# Mus musculus Nherf1, Na(+)/H(+) exchange regulatory cofactor NHE-RF1 [P70441] (entries 1 to 274 of 549)

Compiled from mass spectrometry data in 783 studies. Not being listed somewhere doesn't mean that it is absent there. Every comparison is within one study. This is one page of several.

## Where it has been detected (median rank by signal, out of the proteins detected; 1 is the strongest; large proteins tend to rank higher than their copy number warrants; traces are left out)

kidney tubules | no. 70 of 6100 (2 studies, 67 to 73)
kidney cortex | no. 51 of 1800 (1 study)
intestine | no. 100 of 6000 (4 studies, 52 to 780)
glomeruli | no. 170 of 9700 (1 study)
jejunum | no. 160 of 4500 (4 studies, 120 to 260)
mast cells | no. 220 of 6600 (1 study)
MIN6 cells | no. 240 of 8300 (1 study)
kidney | no. 190 of 4800 (28 studies, middle half 120 to 270)
blood basophils | no. 170 of 3700 (1 study)
abscess interface (Mus musculus with Staphylococcus aureus) | no. 130 of 2200 (1 study)
small intestine epithelium | no. 190 of 4200 (2 studies, 37 to 340)
pancreatic cancer cells | no. 260 of 7100 (1 study)
kidney abscess (Mus musculus with Staphylococcus aureus) | no. 150 of 2100 (1 study)
colonic mucus | no. 130 of 1500 (1 study)
glomerulus | no. 240 of 4200 (5 studies, 110 to 420)
MEF cells | no. 270 of 5100 (1 study)
bone marrow neutrophils | no. 240 of 3700 (4 studies, 150 to 630)
primary hepatocytes | no. 280 of 4900 (2 studies, 92 to 470)
renal proximal tubule cells | no. 180 of 2000 (1 study)
small intestine | no. 290 of 5200 (3 studies, 230 to 350)
alveolar type 2 cells | no. 260 of 3700 (1 study)
naive CD8+ T cells | no. 310 of 4700 (2 studies, 230 to 390)
cytotoxic T cells | no. 370 of 6600 (5 studies, 320 to 730)
T cells | no. 340 of 5100 (4 studies, 200 to 810)
RIL-175 cells | no. 210 of 1900 (1 study)
hepatoma cells | no. 440 of 8600 (1 study)
peritoneal mast cells | no. 330 of 4700 (1 study)
kidney glomerulus | no. 450 of 8800 (1 study)
CD4+ T cells | no. 380 of 6100 (9 studies, middle half 340 to 520)
cecum | no. 320 of 4200 (1 study)
naive CD4+ T cells | no. 290 of 3500 (4 studies, 200 to 540)
liver sinusoidal endothelial cells | no. 400 of 6500 (1 study)
lung adenocarcinoma cells | no. 370 of 5500 (1 study)
pancreatic cancer organoids | no. 370 of 5100 (1 study)
intestinal epithelial cells | no. 440 of 7300 (1 study)
thymus | no. 460 of 7800 (3 studies, 430 to 600)
podocytes | no. 390 of 5500 (2 studies, 210 to 560)
ileum (Mus musculus with Schistosoma mansoni) | no. 180 of 1100 (1 study)
cortical astrocytes | no. 440 of 6500 (1 study)
spleen T cells | no. 350 of 3300 (1 study)
ileum | no. 250 of 1600 (3 studies, 220 to 380)
γδT17 cells | no. 480 of 6100 (1 study)
natural killer cells | no. 440 of 4600 (2 studies, 200 to 680)
KPK cells | no. 400 of 3700 (1 study)
liver endothelial cells | no. 420 of 4100 (1 study)
leukemia stem cells | no. 520 of 6100 (2 studies, 430 to 610)
lymph node T cells | no. 570 of 7000 (1 study)
LM3 cells | no. 530 of 5800 (1 study)
iKras PDAC cells | no. 510 of 5100 (1 study)
ML-1 cells | no. 610 of 7000 (1 study)
forebrain | no. 510 of 4700 (2 studies, 440 to 570)
sperm | no. 480 of 4200 (3 studies, 320 to 850)
peripheral nerve | no. 410 of 2900 (1 study)
splenic CD4+ T cells | no. 310 of 1700 (1 study)
liver | no. 500 of 4300 (95 studies, middle half 400 to 680)
small cell lung cancer cells | no. 580 of 5700 (1 study)
CD8+ T cells | no. 620 of 6500 (15 studies, middle half 370 to 890)
peritoneal exudate cells | no. 530 of 4700 (1 study)
olfactory bulb | no. 470 of 3600 (3 studies, 460 to 830)
dentate gyrus | no. 480 of 3800 (2 studies, 360 to 600)
femur | no. 620 of 6200 (1 study)
bronchoalveolar lavage fluid | no. 340 of 1900 (2 studies, 300 to 390)
lung neutrophils | no. 500 of 4000 (2 studies, 200 to 810)
large intestine | no. 700 of 7300 (1 study)
lung fibroblasts | no. 690 of 7100 (1 study)
frontal cortex | no. 540 of 4200 (3 studies, 420 to 850)
induced regulatory T cells | no. 510 of 3800 (1 study)
intestinal organoids | no. 560 of 4600 (3 studies, 320 to 600)
saliva | no. 430 of 2700 (1 study)
lineage-negative bone marrow cells | no. 530 of 4000 (1 study)
stomach | no. 740 of 7700 (3 studies, 620 to 1300)
midbrain | no. 610 of 5100 (1 study)
blood progenitor cells | no. 780 of 8300 (1 study)
cultured microglia | no. 730 of 7000 (1 study)
hepatocytes | no. 630 of 5300 (4 studies, 35 to 1300)
astrocytes | no. 730 of 6800 (2 studies, 350 to 1100)
Renca cells | no. 270 of 920 (1 study)
distal colon | no. 690 of 6000 (1 study)
pelvis | no. 710 of 6100 (1 study)
striatum | no. 630 of 4700 (11 studies, middle half 580 to 770)
colon epithelium (Mus musculus with Citrobacter rodentium) | no. 740 of 6300 (1 study)
colon epithelial cells | no. 640 of 4700 (5 studies, 190 to 1500)
bone marrow pro/pre-B cells | no. 600 of 4200 (1 study)
brain endothelial cells | no. 610 of 4300 (5 studies, 220 to 1500)
intestinal juice | no. 180 of 360 (1 study)
dorsal root ganglion macrophages | no. 420 of 1900 (1 study)
kidney medullary cells | no. 640 of 4200 (1 study)
forearm bone | no. 790 of 6400 (1 study)
preMegE bone marrow progenitors | no. 640 of 4200 (1 study)
spinal cord | no. 570 of 3400 (4 studies, 460 to 1100)
urine | no. 250 of 610 (5 studies, 41 to 350)
dorsal root ganglion | no. 880 of 7600 (2 studies, 730 to 1000)
cerebellum | no. 610 of 3600 (11 studies, middle half 530 to 850)
activated splenocytes | no. 720 of 5000 (1 study)
mIMCD-3 cells | no. 730 of 5100 (2 studies, 720 to 740)
B16-F10 cells | no. 880 of 7400 (1 study)
splenic red pulp macrophages | no. 830 of 6400 (1 study)
proximal colon | no. 810 of 5900 (1 study)
feces (microbial community with Mus musculus) | no. 290 of 750 (1 study)
spleen | no. 870 of 6600 (11 studies, middle half 590 to 1300)
prefrontal cortex | no. 810 of 5600 (4 studies, 440 to 1500)
cerebral cortex | no. 740 of 4500 (15 studies, middle half 520 to 1100)
myeloid-derived suppressor cells | no. 200 of 340 (1 study)
BV-2 cells | no. 720 of 4300 (4 studies, 670 to 1700)
brain | no. 780 of 5000 (45 studies, middle half 580 to 1100)
spinal cord stem cell cultures | no. 780 of 4900 (1 study)
spleen B cells | no. 870 of 5900 (2 studies, 840 to 900)
hippocampus | no. 720 of 4100 (47 studies, middle half 480 to 870)
peritoneal macrophages | no. 940 of 6800 (1 study)
Ba/F3 cells | no. 800 of 4900 (3 studies, 770 to 960)
mesangial cells | no. 680 of 3500 (1 study)
thalamus | no. 830 of 5200 (2 studies, 740 to 920)
BMA3.1A7 cells | no. 870 of 5500 (1 study)
reprogrammed hepatocytes | no. 720 of 3800 (1 study)
sublingual gland | no. 740 of 3900 (1 study)
Hoxb8-FL cells | no. 620 of 2600 (1 study)
bone marrow monocytes | no. 780 of 4100 (1 study)
B cells | no. 950 of 6000 (3 studies, 700 to 1800)
KP-1 cells | no. 740 of 3600 (1 study)
mammary tumor cells | no. 650 of 2800 (2 studies, 550 to 740)
cochlea | no. 440 of 1300 (1 study)
blastocyst | no. 810 of 4300 (4 studies, 140 to 1400)
left atrium | no. 910 of 5500 (1 study)
hippocampal neurons | no. 1100 of 7300 (2 studies, 510 to 1600)
MC3T3 cells | no. 270 of 480 (1 study)
mini-oocytes | no. 960 of 6000 (1 study)
motor cortex | no. 570 of 2100 (1 study)
colon (Mus musculus with Citrobacter rodentium) | no. 860 of 4700 (1 study)
monocytic MDSCs | no. 540 of 1900 (1 study)
lung | no. 960 of 5700 (19 studies, middle half 860 to 1100)
gastric epithelial cells | no. 840 of 4400 (1 study)
cortical cultures | no. 830 of 4200 (1 study)
pre-B cells | no. 700 of 3000 (2 studies, 690 to 710)
Paneth cells | no. 870 of 4600 (1 study)
pancreatic epithelial cells | no. 940 of 5400 (1 study)
lung tumor-derived cells | no. 550 of 1800 (1 study)
bone marrow-derived macrophages | no. 850 of 4300 (12 studies, middle half 610 to 910)
bone marrow-derived dendritic cells (Mus musculus with Murine coronavirus) | no. 660 of 2600 (1 study)
somites | no. 1100 of 7500 (1 study)
Paneth cells (Mus musculus with Salmonella enterica) | no. 890 of 4600 (1 study)
cardiac endothelial cells | no. 610 of 2100 (1 study)
kidney (Mus musculus with Mouse kidney parvovirus) | no. 610 of 2100 (1 study)
intestinal crypts | no. 820 of 3800 (2 studies, 390 to 1200)
epididymal white adipose tissue | no. 920 of 4600 (4 studies, 720 to 1500)
CGR8 cells | no. 1000 of 6000 (1 study)
AML12 cells | no. 860 of 4100 (3 studies, 430 to 1100)
Th17 cells | no. 920 of 4600 (2 studies, 800 to 1000)
colon enterocytes | no. 530 of 1500 (1 study)
bone marrow-derived dendritic cells | no. 740 of 2900 (2 studies, 680 to 800)
submandibular gland | no. 860 of 3900 (1 study)
embryo | no. 1000 of 5400 (2 studies, 310 to 1700)
synovial fluid | no. 620 of 2000 (1 study)
cortical cultures (Mus musculus with Human alphaherpesvirus 1) | no. 890 of 4100 (1 study)
gonadal adipose tissue | no. 1100 of 6400 (1 study)
posterior presomitic mesoderm | no. 1200 of 7400 (1 study)
cortex | no. 710 of 2500 (5 studies, 68 to 850)
right atrium | no. 1000 of 5500 (1 study)
head | no. 1100 of 5800 (1 study)
corpus callosum | no. 1000 of 5100 (2 studies, 950 to 1100)
tear fluid | no. 520 of 1300 (2 studies, 420 to 610)
Hepa 1-6 cells | no. 1300 of 7800 (1 study)
retina | no. 790 of 3100 (15 studies, middle half 550 to 1200)
gastruloids | no. 1000 of 5000 (1 study)
hypothalamus | no. 900 of 3900 (9 studies, middle half 780 to 1100)
Purkinje cells | no. 740 of 2600 (1 study)
seminal vesicle | no. 340 of 560 (1 study)
Hoxb8-derived neutrophils | no. 900 of 3900 (1 study)
colon tuft cells | no. 420 of 830 (1 study)
cortico-hippocampal neurons | no. 900 of 3800 (1 study)
T-cell blasts | no. 940 of 4100 (1 study)
marginal zone B cells | no. 1000 of 4900 (1 study)
splenic marginal zone B cells | no. 1000 of 4900 (1 study)
anterior presomitic mesoderm | no. 1300 of 7500 (1 study)
spinal cord neural stem cells | no. 1100 of 5400 (1 study)
neural progenitor cells | no. 730 of 2400 (3 studies, 440 to 1200)
colon absorptive progenitor cells | no. 620 of 1600 (1 study)
circle of Willis | no. 970 of 4000 (1 study)
preosteoclasts | no. 1200 of 5600 (1 study)
microglia | no. 1200 of 6000 (9 studies, middle half 1000 to 1800)
Hoxb8-derived macrophages | no. 1100 of 5100 (2 studies, 780 to 1500)
prostate | no. 870 of 3100 (2 studies, 860 to 890)
preCFU-E bone marrow progenitors | no. 1000 of 4400 (1 study)
activated B cells | no. 1400 of 7800 (2 studies, 1100 to 1700)
bone marrow-derived macrophages (Mus musculus with Mycobacterium avium) | no. 740 of 2100 (1 study)
brainstem | no. 1100 of 5000 (2 studies)
colon crypt stem cells | no. 650 of 1600 (1 study)
feces | no. 520 of 990 (1 study)
hippocampal graft (Homo sapiens with Mus musculus) | no. 1400 of 7600 (1 study)
calvaria | no. 1100 of 4600 (1 study)
activated CD4+ T cells | no. 1100 of 4600 (2 studies, 1100 to 1200)
alveolar macrophages | no. 1100 of 4000 (1 study)
full-grown oocytes | no. 960 of 3200 (2 studies, 790 to 1100)
oocytes | no. 1000 of 3600 (4 studies, 600 to 1400)
ventral tegmental area | no. 980 of 3200 (1 study)
bone marrow stromal cells | no. 490 of 800 (1 study)
B16 cells | no. 1300 of 5600 (1 study)
pancreas | no. 1500 of 7400 (2 studies, 1400 to 1600)
colon | no. 1000 of 3400 (11 studies, middle half 690 to 1200)
embryonic stem cells | no. 1200 of 4900 (26 studies, middle half 970 to 1500)
neural stem cells | no. 1100 of 3600 (4 studies, 510 to 3300)
bone marrow inflammatory monocytes | no. 1500 of 6700 (1 study)
immortalized bone marrow-derived macrophages | no. 1200 of 4400 (5 studies, 720 to 3300)
skin fibroblasts | no. 1300 of 5400 (1 study)
Th2 cells | no. 1600 of 7200 (2 studies, 300 to 2800)
intestinal villus | no. 590 of 1000 (1 study)
fetal liver HSPCs | no. 1100 of 3800 (1 study)
diaphragm | no. 1500 of 6100 (1 study)
bone marrow | no. 1200 of 4400 (4 studies, 610 to 1600)
N9 microglia | no. 1500 of 6300 (1 study)
sciatic nerve | no. 1200 of 3900 (4 studies, 420 to 2300)
pluripotent stem cells | no. 1600 of 7000 (1 study)
pancreatic islets | no. 1500 of 5900 (5 studies, 1300 to 2400)
embryo head | no. 1600 of 7400 (1 study)
late 2-cell embryo | no. 1400 of 5200 (2 studies, 940 to 1800)
caudate putamen | no. 740 of 1500 (1 study)
MH22a cells | no. 1500 of 6300 (1 study)
lung tumor | no. 1400 of 5000 (2 studies, 680 to 2100)
spermatogonia | no. 1500 of 5900 (2 studies, 1400 to 1600)
activated T cells | no. 930 of 2300 (1 study)
AML cells | no. 1500 of 5600 (1 study)
embryonic fibroblasts | no. 1500 of 5900 (20 studies, middle half 1300 to 2000)
hematopoietic stem cells | no. 780 of 1500 (3 studies, 400 to 790)
cortical GFP-negative cells | no. 1300 of 3900 (2 studies, 1000 to 1500)
type II pneumocytes | no. 800 of 1600 (1 study)
MII oocytes | no. 1400 of 5200 (2 studies, 920 to 2000)
Pfa1 cells | no. 1300 of 4100 (1 study)
cecal submucosal edema | no. 930 of 2100 (1 study)
cecal contents (microbial community with Mus musculus) | no. 870 of 1800 (1 study)
aorta | no. 1400 of 4400 (3 studies, 1200 to 2700)
colon secretory progenitor cells | no. 700 of 1100 (1 study)
IMG microglial cells | no. 1900 of 7700 (2 studies, 1800 to 1900)
pericytes | no. 1500 of 5000 (1 study)
Hoxb8 progenitor cells | no. 1500 of 4800 (1 study)
hematopoietic progenitor cells | no. 1700 of 6600 (1 study)
hippocampal CA pyramidal cell layer | no. 1300 of 3800 (1 study)
GT1-7 cells | no. 1300 of 3700 (1 study)
late 1-cell embryo | no. 1600 of 5200 (2 studies, 920 to 2200)
hippocampal slice culture | no. 910 of 1800 (1 study)
LLC cells | no. 1600 of 5500 (1 study)
cerebrospinal fluid | no. 970 of 1900 (3 studies, 320 to 1200)
visceral adipose tissue | no. 1800 of 6300 (2 studies, 670 to 2900)
C2C12 cells | no. 1700 of 6100 (2 studies, 1100 to 2400)
nucleus accumbens | no. 970 of 1900 (3 studies, 500 to 1500)
cerebral microvessels | no. 1100 of 2300 (1 study)
mixed forebrain culture | no. 1300 of 3300 (1 study)
blood myeloid cells | no. 1800 of 6000 (1 study)
trachea | no. 830 of 1300 (1 study)
dentate gyrus granule cell layer | no. 1400 of 3700 (1 study)
medial prefrontal cortex | no. 1100 of 2400 (1 study)
retinal progenitor cells | no. 1600 of 4700 (1 study)
medial forebrain bundle | no. 910 of 1500 (1 study)
gonadal white adipocytes | no. 2100 of 7600 (1 study)
lacrimal gland | no. 920 of 1500 (1 study)
neural retina | no. 1900 of 6200 (2 studies, 550 to 3300)
MPC3 cells | no. 1200 of 2500 (1 study)
RAW264.7 cells | no. 1700 of 5100 (4 studies, 370 to 2200)
spinal cord macrophages | no. 2200 of 8400 (1 study)
skin | no. 1300 of 2700 (3 studies, 1000 to 1300)
granulosa cells | no. 1400 of 3200 (1 study)
MutuDC cells | no. 2000 of 6400 (1 study)
ventral mesencephalon | no. 960 of 1500 (1 study)
pulmonary artery smooth muscle cells | no. 1200 of 2200 (1 study)
cancer-associated fibroblasts | no. 1900 of 5500 (1 study)
cortical neurons | no. 1900 of 5500 (7 studies, 1100 to 4200)
EpH4 cells | no. 1100 of 1800 (1 study)
testis | no. 2000 of 5500 (8 studies, middle half 1600 to 2400)
liver-recruited macrophages | no. 1800 of 4600 (1 study)
suprachiasmatic nucleus | no. 1000 of 1500 (1 study)
glomerular endothelial cells | no. 1800 of 4000 (1 study)
cortical neurons (Mus musculus with West Nile virus) | no. 2000 of 4800 (1 study)
Y1 cells | no. 1700 of 3400 (1 study)
NSC-34 cells | no. 2300 of 6300 (1 study)
NIH-3T3 cells | no. 2000 of 4900 (7 studies, 1000 to 2800)
J774A.1 cells | no. 2300 of 5900 (1 study)